## Arabidopsis thaliana NTRC (NADPH-dependent thioredoxin reductase 3) [O22229]

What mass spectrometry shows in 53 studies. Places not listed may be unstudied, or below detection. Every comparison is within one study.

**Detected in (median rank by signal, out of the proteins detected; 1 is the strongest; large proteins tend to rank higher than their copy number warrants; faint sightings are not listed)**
leaf  no. 560 of 2600 (14 studies, middle half 450 to 820)
shoot  no. 760 of 4400 (5 studies, 510 to 1200)
rosette  no. 680 of 3100 (4 studies, 460 to 1100)
seedling (Arabidopsis thaliana with Actinacidiphila cocklensis)  no. 610 of 2400 (1 study)
seedling (Arabidopsis thaliana with Actinacidiphila bryophytorum)  no. 720 of 2400 (1 study)
seedling  no. 980 of 3800 (19 studies, middle half 670 to 1300)
whole plant  no. 1100 of 4600 (5 studies, 660 to 5300)
leaf epidermis (Arabidopsis thaliana with Fusarium graminearum)  no. 1100 of 3600 (1 study)
seed  no. 1700 of 4600 (2 studies, 980 to 2400)
leaf epidermis  no. 1600 of 3700 (1 study)
root  no. 4500 of 7100 (4 studies, 2000 to 4900)

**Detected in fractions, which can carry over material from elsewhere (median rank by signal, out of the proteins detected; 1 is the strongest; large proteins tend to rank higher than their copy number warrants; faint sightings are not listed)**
leaf, ammonium sulfate fraction  no. 230 of 1300 (1 study)
leaf, chloroplasts  no. 400 of 1400 (1 study)
cotyledon, soluble fraction  no. 490 of 1800 (1 study)

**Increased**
72 h vs 48 h after imbibition, in seeds of Arabidopsis thaliana Col-0: 2.8-fold (n=3)
24 h white light vs 0 h (etiolated), in whole seedlings of Arabidopsis thaliana Col-0 grown 3 days in the dark: 2.5-fold (n=3)
48 h white light vs 0 h (etiolated), in whole seedlings of Arabidopsis thaliana Col-0 grown 3 days in the dark: 3.2-fold (n=3)
72 h white light vs 0 h (etiolated), in whole seedlings of Arabidopsis thaliana Col-0 grown 3 days in the dark: 4.3-fold (n=3)
96 h white light vs 0 h (etiolated), in whole seedlings of Arabidopsis thaliana Col-0 grown 3 days in the dark: 4-fold (n=3)
carbon starvation vs control with carbon, in Arabidopsis thaliana Col-0 plants: 1.6-fold (n=4)

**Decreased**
cold (5 °C, 7 days) at low light vs 20 °C at standard light, both with dexamethasone, in leaves of hydroponically grown Arabidopsis thaliana Col-0 wild-type plants: 6.6-fold
cold (5 °C, 7 days) in the dark vs 20 °C at standard light, both with dexamethasone, in leaves of hydroponically grown Arabidopsis thaliana Col-0 wild-type plants: 3.1-fold
48 h vs 26 h after imbibition, in seeds of Arabidopsis thaliana Col-0: 2.3-fold (n=3)
imbibed (48 h) vs after-ripened seeds, monosomal fraction, in seeds of Arabidopsis thaliana accession Cvi-0: 2.9-fold (n=3)
gun1-101 clpc1 double mutant (20 days) vs wild type (11 days), in seedlings of Arabidopsis thaliana Col-0: 1.9-fold (n=3)
bpg2 mutant with heterozygous uS10c deletion vs wild type, in 3-day-old Arabidopsis thaliana seedlings: 2.2-fold (n=3)
lincomycin vs untreated, in Col-0, in 6-day-old Arabidopsis thaliana Col-0 seedlings: 10-fold (n=3)
lincomycin vs untreated, in gun1-102 mutant, in 6-day-old Arabidopsis thaliana gun1-102 mutant seedlings: 11-fold (n=3)
var1-1 mutant vs wild type, at 22 °C, in whole Arabidopsis thaliana plants: 8.6-fold (n=3)
var1-1 mutant vs wild type, under cold stress at 12 °C, in whole Arabidopsis thaliana plants: 21-fold (n=3)